Title: Proteome of human cultured cells held at 37 °C for 5 minutes in cross-linking buffer (rows 1–239 of 3346)

This is the unheated control from a heat-stress time course. Human cultured cells were suspended in cross-linking buffer and kept at 37 °C while matched cells were shifted to 42 °C. An aliquot was taken and lysed just before cross-linker was added, and its proteins were measured by label-free data-independent acquisition. The study does not name the cell line.

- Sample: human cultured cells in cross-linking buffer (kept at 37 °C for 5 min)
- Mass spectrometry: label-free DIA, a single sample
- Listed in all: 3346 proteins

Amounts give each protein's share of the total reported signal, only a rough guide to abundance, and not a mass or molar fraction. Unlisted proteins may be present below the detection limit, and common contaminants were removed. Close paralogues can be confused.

ACTA2/ACTG2/ACTA1/… (Actin, aortic smooth muscle): 39000 ppm; H2AZ1/H2AC20/H2AJ/… (Histone H2A.Z): 23000 ppm; HSP90AB1/HSP90AA1 (Heat shock protein HSP 90-beta): 16000 ppm; VIM (Vimentin): 14000 ppm; TUBB4B/TUBB3/TUBB8B/… (Tubulin beta-4B chain): 12000 ppm; H4C1 (Histone H4): 12000 ppm; GAPDH (Glyceraldehyde-3-phosphate dehydrogenase): 10000 ppm; H2AC20/H2AJ/H2AC7/… (Histone H2A type 2-C): 9900 ppm; PLEC (Plectin): 9600 ppm; CPS1 (Carbamoyl-phosphate synthase [ammonia], mitochondrial): 9400 ppm; KRT18 (Keratin, type I cytoskeletal 18): 9200 ppm; KRT8 (Keratin, type II cytoskeletal 8): 9100 ppm; FASN (Fatty acid synthase): 8700 ppm; PKM (Pyruvate kinase PKM): 8100 ppm; SLC3A2 (Amino acid transporter heavy chain SLC3A2): 8100 ppm; EEF1A2/EEF1A1P5/EEF1A1 (Elongation factor 1-alpha 2): 8100 ppm; HSPA1B/HSPA8/HSPA7/… (Heat shock 70 kDa protein 1B): 8000 ppm; TUBA1C/TUBA1A/TUBA1B (Tubulin alpha-1C chain): 7800 ppm; ATP5F1B (ATP synthase F(1) complex subunit beta, mitochondrial): 7500 ppm; HSPD1 (60 kDa heat shock protein, mitochondrial): 7500 ppm; ACTG1/ACTB (Actin, cytoplasmic 2): 6600 ppm; PDIA3 (Protein disulfide-isomerase A3): 6500 ppm.
ENO1 (Alpha-enolase): 6200 ppm; MDH2 (Malate dehydrogenase, mitochondrial): 6000 ppm; HSPA5 (Endoplasmic reticulum chaperone BiP): 5800 ppm; HSP90B1 (Endoplasmin): 5800 ppm; H2BC26/H2BC12/H2BC3/… (Histone H2B type 3-B): 5400 ppm; HSPA9 (Stress-70 protein, mitochondrial): 5200 ppm; HSPA8 (Heat shock cognate 71 kDa protein): 5100 ppm; AHNAK (Neuroblast differentiation-associated protein AHNAK): 5100 ppm; TRAP1 (Heat shock protein 75 kDa, mitochondrial): 5100 ppm; ATP5F1A (ATP synthase F(1) complex subunit alpha, mitochondrial): 5000 ppm; HNRNPM (Heterogeneous nuclear ribonucleoprotein M): 4500 ppm; P4HB (Protein disulfide-isomerase): 4400 ppm; EEF1A1P5/EEF1A1 (Putative elongation factor 1-alpha-like 3): 4200 ppm; PRKDC (DNA-dependent protein kinase catalytic subunit): 4100 ppm; HSP90AA1 (Heat shock protein HSP 90-alpha): 3900 ppm; EEF2/EFTUD2 (Elongation factor 2): 3900 ppm; LMNA (Prelamin-A/C): 3800 ppm; NCL (Nucleolin): 3800 ppm; FLNA (Filamin-A): 3700 ppm; HNRNPK (Heterogeneous nuclear ribonucleoprotein K): 3600 ppm; GANAB (Neutral alpha-glucosidase AB): 3600 ppm; NPM1 (Nucleophosmin): 3600 ppm.
HNRNPU (Heterogeneous nuclear ribonucleoprotein U): 3500 ppm; H2BC12/H2BC5/H2BC18/… (Histone H2B type 1-K): 3300 ppm; TKT (Transketolase): 3300 ppm; H1-4/H1-3/H1-6/… (Histone H1.4): 3200 ppm; RPS3 (Small ribosomal subunit protein uS3): 3100 ppm; RPL4 (Large ribosomal subunit protein uL4): 3100 ppm; KRT7 (Keratin, type II cytoskeletal 7): 3000 ppm; HSPB1 (Heat shock protein beta-1): 3000 ppm; PGK1 (Phosphoglycerate kinase 1): 2900 ppm; LDHA (L-lactate dehydrogenase A chain): 2900 ppm; ACLY (ATP-citrate synthase): 2900 ppm; HNRNPA2B1 (Heterogeneous nuclear ribonucleoproteins A2/B1): 2800 ppm; PRDX2/PRDX1 (Peroxiredoxin-2): 2800 ppm; PHB2 (Prohibitin-2): 2800 ppm; CALR (Calreticulin): 2800 ppm; HSPE1 (10 kDa heat shock protein, mitochondrial): 2800 ppm; TUFM (Elongation factor Tu, mitochondrial): 2700 ppm; LDHB (L-lactate dehydrogenase B chain): 2700 ppm; CLTC (Clathrin heavy chain 1): 2600 ppm; VCP (Transitional endoplasmic reticulum ATPase): 2600 ppm; HNRNPR/SYNCRIP (Heterogeneous nuclear ribonucleoprotein R): 2600 ppm; RPS8 (Small ribosomal subunit protein eS8): 2400 ppm.
PHB1 (Prohibitin 1): 2400 ppm; GCC2 (GRIP and coiled-coil domain-containing protein 2): 2300 ppm; PDIA4 (Protein disulfide-isomerase A4): 2300 ppm; LRPPRC (Leucine-rich PPR motif-containing protein, mitochondrial): 2300 ppm; PHGDH (D-3-phosphoglycerate dehydrogenase): 2200 ppm; TUBB3/TUBB2B/TUBB/… (Tubulin beta-3 chain): 2200 ppm; CCT8 (T-complex protein 1 subunit theta): 2200 ppm; SHMT2 (Serine hydroxymethyltransferase, mitochondrial): 2200 ppm; TPI1 (Triosephosphate isomerase): 2200 ppm; DHX9 (ATP-dependent RNA helicase A): 2100 ppm; PPIB (Peptidyl-prolyl cis-trans isomerase B): 2100 ppm; PRDX1 (Peroxiredoxin-1): 2100 ppm; SERPINH1 (Serpin H1): 2100 ppm; RPL7A (Large ribosomal subunit protein eL8): 2100 ppm; SLC25A6/SLC25A4/SLC25A5 (ADP/ATP translocase 3): 2000 ppm; RPL6 (Large ribosomal subunit protein eL6): 2000 ppm; TUBA4A/TUBA1B (Tubulin alpha-4A chain): 2000 ppm; RPS3A (Small ribosomal subunit protein eS1): 2000 ppm; MYH9 (Myosin-9): 2000 ppm; VDAC1 (Non-selective voltage-gated ion channel VDAC1): 1900 ppm; RPL13 (Large ribosomal subunit protein eL13): 1900 ppm; CCT2 (T-complex protein 1 subunit beta): 1900 ppm.
FLNB (Filamin-B): 1900 ppm; H3C1/H3C15/H3-3A/… (Histone H3.1): 1900 ppm; EEF1G (Elongation factor 1-gamma): 1900 ppm; RPS9 (Small ribosomal subunit protein uS4): 1800 ppm; PPIAL4A/PPIA (Peptidyl-prolyl cis-trans isomerase A-like 4A): 1800 ppm; RPS16 (Small ribosomal subunit protein uS9): 1800 ppm; EPRS1 (Bifunctional glutamate/proline--tRNA ligase): 1800 ppm; ILF3 (Interleukin enhancer-binding factor 3): 1800 ppm; UBA1 (Ubiquitin-like modifier-activating enzyme 1): 1700 ppm; RAN (GTP-binding nuclear protein Ran): 1700 ppm; RPSA/RPSA2 (Small ribosomal subunit protein uS2): 1700 ppm; SCP2 (Sterol carrier protein 2): 1700 ppm; RPL7 (Large ribosomal subunit protein uL30): 1700 ppm; ALDOA (Fructose-bisphosphate aldolase A): 1700 ppm; ACADVL (Very long-chain specific acyl-CoA dehydrogenase, mitochondrial): 1700 ppm; STEAP4 (Metalloreductase STEAP4): 1700 ppm; POTEF (POTE ankyrin domain family member F): 1600 ppm; PFN1 (Profilin-1): 1600 ppm; TARS1 (Threonine--tRNA ligase 1, cytoplasmic): 1600 ppm; RPS25 (Small ribosomal subunit protein eS25): 1600 ppm; DYNC1H1 (Cytoplasmic dynein 1 heavy chain 1): 1600 ppm; NUP210 (Nuclear pore membrane glycoprotein 210): 1600 ppm.
RPS13 (Small ribosomal subunit protein uS15): 1600 ppm; EEF1D (Elongation factor 1-delta): 1600 ppm; VDAC2 (Non-selective voltage-gated ion channel VDAC2): 1600 ppm; RPS2 (Small ribosomal subunit protein uS5): 1600 ppm; H2BC21/H2BC26/H2BC3/… (Histone H2B type 2-E): 1500 ppm; CCT7 (T-complex protein 1 subunit eta): 1500 ppm; PDIA6 (Protein disulfide-isomerase A6): 1500 ppm; IQGAP1 (Ras GTPase-activating-like protein IQGAP1): 1500 ppm; RAD50 (DNA repair protein RAD50): 1500 ppm; ANXA2P2/ANXA2 (Putative annexin A2-like protein): 1500 ppm; RPL27 (Large ribosomal subunit protein eL27): 1500 ppm; DDX5/DDX3Y/DDX3X/… (Probable ATP-dependent RNA helicase DDX5): 1500 ppm; HNRNPH1/HNRNPH2/HNRNPF (Heterogeneous nuclear ribonucleoprotein H): 1500 ppm; CCT3 (T-complex protein 1 subunit gamma): 1500 ppm; RPN1 (Dolichyl-diphosphooligosaccharide--protein glycosyltransferase subunit 1): 1400 ppm; PPIA (Peptidyl-prolyl cis-trans isomerase A): 1400 ppm; TCP1 (T-complex protein 1 subunit alpha): 1400 ppm; CKAP4 (Cytoskeleton-associated protein 4): 1400 ppm; TLN1 (Talin-1): 1400 ppm; CCT4 (T-complex protein 1 subunit delta): 1400 ppm; ACTN1/ACTN4 (Alpha-actinin-1): 1400 ppm; RPS6 (Small ribosomal subunit protein eS6): 1400 ppm.
TUBB (Tubulin beta chain): 1400 ppm; HNRNPC (Heterogeneous nuclear ribonucleoproteins C1/C2): 1400 ppm; HSD17B10 (3-hydroxyacyl-CoA dehydrogenase type-2): 1400 ppm; XRCC5 (X-ray repair cross-complementing protein 5): 1400 ppm; ETFB (Electron transfer flavoprotein subunit beta): 1300 ppm; RPS7 (Small ribosomal subunit protein eS7): 1300 ppm; NME2/NME2P1/NME1 (Nucleoside diphosphate kinase B): 1300 ppm; MSN (Moesin): 1300 ppm; LGALS1 (Galectin-1): 1300 ppm; RPL13A/RPL13AP3 (Large ribosomal subunit protein uL13): 1300 ppm; HNRNPD (Heterogeneous nuclear ribonucleoprotein D0): 1300 ppm; PCBP1 (Poly(rC)-binding protein 1): 1300 ppm; CANX (Calnexin): 1300 ppm; MCM5 (DNA replication licensing factor MCM5): 1300 ppm; NSUN2 (RNA cytosine C(5)-methyltransferase NSUN2): 1200 ppm; RPS4X (Small ribosomal subunit protein eS4, X isoform): 1200 ppm; EPPK1 (Epiplakin): 1200 ppm; RPL23 (Large ribosomal subunit protein uL14): 1200 ppm; TFRC (Transferrin receptor protein 1): 1200 ppm; RPL15 (Large ribosomal subunit protein eL15): 1200 ppm; XRCC6 (X-ray repair cross-complementing protein 6): 1200 ppm; POR (NADPH--cytochrome P450 reductase): 1200 ppm.
LONP1 (Lon protease homolog, mitochondrial): 1200 ppm; HADHA (Trifunctional enzyme subunit alpha, mitochondrial): 1200 ppm; ECH1 (Delta(3,5)-Delta(2,4)-dienoyl-CoA isomerase, mitochondrial): 1200 ppm; GOT2 (Aspartate aminotransferase, mitochondrial): 1200 ppm; KHSRP (Far upstream element-binding protein 2): 1200 ppm; RPS18 (Small ribosomal subunit protein uS13): 1200 ppm; RACK1 (Small ribosomal subunit protein RACK1): 1200 ppm; CS (Citrate synthase, mitochondrial): 1100 ppm; PCBP3/PCBP2 (Poly(rC)-binding protein 3): 1100 ppm; RPL10A (Large ribosomal subunit protein uL1): 1100 ppm; RPL3 (Large ribosomal subunit protein uL3): 1100 ppm; RPS15A (Small ribosomal subunit protein uS8): 1100 ppm; IARS1 (Isoleucine--tRNA ligase, cytoplasmic): 1100 ppm; RPL18 (Large ribosomal subunit protein eL18): 1100 ppm; HSPA4/HSPH1/HSPA4L (Heat shock 70 kDa protein 4): 1100 ppm; KPNB1 (Importin subunit beta-1): 1100 ppm; EIF3A (Eukaryotic translation initiation factor 3 subunit A): 1100 ppm; SFPQ (Splicing factor, proline- and glutamine-rich): 1100 ppm; DDX21 (Nucleolar RNA helicase 2): 1100 ppm; RPL12 (Large ribosomal subunit protein uL11): 1100 ppm; H1-5 (Histone H1.5): 1100 ppm; PC (Pyruvate carboxylase, mitochondrial): 1100 ppm.
BASP1 (Brain acid soluble protein 1): 1100 ppm; RPS11 (Small ribosomal subunit protein uS17): 1100 ppm; ERP29 (Endoplasmic reticulum resident protein 29): 1100 ppm; BSG (Basigin): 1100 ppm; VARS1 (Valine--tRNA ligase): 1100 ppm; SLC25A3 (Solute carrier family 25 member 3): 1100 ppm; MIF (Macrophage migration inhibitory factor): 1100 ppm; PRKCSH (Glucosidase 2 subunit beta): 1000 ppm; ACTN4 (Alpha-actinin-4): 1000 ppm; EIF3D (Eukaryotic translation initiation factor 3 subunit D): 1000 ppm; PARP1 (Poly [ADP-ribose] polymerase 1): 1000 ppm; TXNDC5 (Thioredoxin domain-containing protein 5): 1000 ppm; ATP5PO (ATP synthase peripheral stalk subunit OSCP, mitochondrial): 1000 ppm; NONO/SFPQ (Non-POU domain-containing octamer-binding protein): 1000 ppm; HNRNPCL2/HNRNPCL1/HNRNPCL4/… (Heterogeneous nuclear ribonucleoprotein C-like 2): 1000 ppm; RPL30 (Large ribosomal subunit protein eL30): 1000 ppm; FUBP1 (Far upstream element-binding protein 1): 1000 ppm; RPL27A (Large ribosomal subunit protein uL15): 1000 ppm; GCN1 (Stalled ribosome sensor GCN1): 1000 ppm; MATR3 (Matrin-3): 990 ppm; HNRNPA1 (Heterogeneous nuclear ribonucleoprotein A1): 980 ppm; DHX15 (ATP-dependent RNA helicase DHX15): 970 ppm.
LMNB1 (Lamin-B1): 970 ppm; RPLP0P6/RPLP0 (Putative ribosomal protein uL10-like): 970 ppm; NOP56 (Nucleolar protein 56): 950 ppm; RUVBL2 (RuvB-like 2): 950 ppm; PTBP1 (Polypyrimidine tract-binding protein 1): 950 ppm; GLUD1/GLUD2 (Glutamate dehydrogenase 1, mitochondrial): 950 ppm; MYOF (Myoferlin): 950 ppm; PGAM1/PGAM4/PGAM2 (Phosphoglycerate mutase 1): 950 ppm; RPL24 (Large ribosomal subunit protein eL24): 930 ppm; RUVBL1 (RuvB-like 1): 930 ppm; SRSF3 (Serine/arginine-rich splicing factor 3): 930 ppm; PRDX4 (Peroxiredoxin-4): 930 ppm; MYL6 (Myosin light polypeptide 6): 920 ppm; HEATR1 (HEAT repeat-containing protein 1): 920 ppm; PAICS (Bifunctional phosphoribosylaminoimidazole carboxylase/phosphoribosylaminoimidazole succinocarboxamide synthetase): 920 ppm; CCT5 (T-complex protein 1 subunit epsilon): 910 ppm; LARS1 (Leucine--tRNA ligase, cytoplasmic): 910 ppm; RPL31 (Large ribosomal subunit protein eL31): 910 ppm; PRDX3 (Thioredoxin-dependent peroxide reductase, mitochondrial): 910 ppm; RPS4Y2/RPS4X (Small ribosomal subunit protein eS4, Y isoform 2): 910 ppm; RPS19 (Small ribosomal subunit protein eS19): 900 ppm; KRT19/KRT38/KRT18/… (Keratin, type I cytoskeletal 19): 900 ppm.
PA2G4 (Proliferation-associated protein 2G4): 900 ppm; SDHA (Succinate dehydrogenase [ubiquinone] flavoprotein subunit, mitochondrial): 900 ppm; RPLP2 (Large ribosomal subunit protein P2): 900 ppm; SYNCRIP (Heterogeneous nuclear ribonucleoprotein Q): 890 ppm; ESYT1 (Extended synaptotagmin-1): 890 ppm; ASS1 (Argininosuccinate synthase): 880 ppm; RPL26L1/RPL26 (Ribosomal protein uL24-like): 880 ppm; XPNPEP3 (Xaa-Pro aminopeptidase 3): 880 ppm; RPL11 (Large ribosomal subunit protein uL5): 880 ppm; SND1 (Staphylococcal nuclease domain-containing protein 1): 870 ppm; MTHFD1 (C-1-tetrahydrofolate synthase, cytoplasmic): 870 ppm; FKBP10 (Peptidyl-prolyl cis-trans isomerase FKBP10): 870 ppm; RPL8 (Large ribosomal subunit protein uL2): 870 ppm; ECHS1 (Enoyl-CoA hydratase, mitochondrial): 870 ppm; ATP1A1/ATP1A3 (Sodium/potassium-transporting ATPase subunit alpha-1): 870 ppm; AIFM1 (Apoptosis-inducing factor 1, mitochondrial): 860 ppm; PSMA1 (Proteasome subunit alpha type-1): 860 ppm; YWHAQ/SFN/YWHAH/… (14-3-3 protein theta): 850 ppm; LRRC59 (Leucine-rich repeat-containing protein 59): 850 ppm.

Values are each protein's share of the total measured intensity, not absolute amounts. The top of the list holds the usual abundant proteins of a cultured cell: actin, core and linker histones, tubulins, vimentin, plectin, glycolytic enzymes and translation elongation factors. Cytosolic, ER and mitochondrial chaperones are prominent, with HSP90-beta well above HSP90-alpha, which is relevant to the study's focus on HSP90. High carbamoyl-phosphate synthase 1 together with keratins 8, 18 and 7 points to an epithelial line that expresses this urea-cycle enzyme, such as a liver- or lung-derived carcinoma.